**Serum free fatty acids and bile acids in newly diagnosed type 2 diabetes compared with healthy adults**

Fasting serum from adults newly diagnosed with type 2 diabetes and not yet on medication was compared with serum from healthy adults in northern China. Free fatty acids and bile acids were quantified with a targeted reversed-phase LC-MS/MS method using isotope-labelled internal standards.

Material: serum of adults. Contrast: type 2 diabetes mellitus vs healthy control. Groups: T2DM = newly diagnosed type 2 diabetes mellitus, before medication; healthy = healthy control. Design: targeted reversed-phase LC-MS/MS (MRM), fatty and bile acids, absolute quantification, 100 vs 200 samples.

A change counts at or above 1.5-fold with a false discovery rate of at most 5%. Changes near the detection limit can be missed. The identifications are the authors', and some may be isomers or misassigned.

Of 84 compounds tested, 2 were higher and 6 lower in “T2DM” than in “healthy”.

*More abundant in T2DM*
• Taurocholic acid — 1.7-fold
• FA 12:0;O — 1.6-fold

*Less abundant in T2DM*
• FA 21:0 — 5-fold
• FA 23:0 — 2.1-fold
• Erucic acid — 1.8-fold
• Tauro-alpha-muricholic acid — 1.8-fold
• FA 19:0 — 1.7-fold
• Nervonic acid — 1.7-fold

Most of the differences are decreases in odd-chain saturated fatty acids (19:0, 21:0, 23:0) and very-long-chain monounsaturated ones such as erucic and nervonic acid. Odd-chain fatty acids in blood partly reflect dairy intake. The largest fold changes involve trace species, and the shifts vary widely between individuals.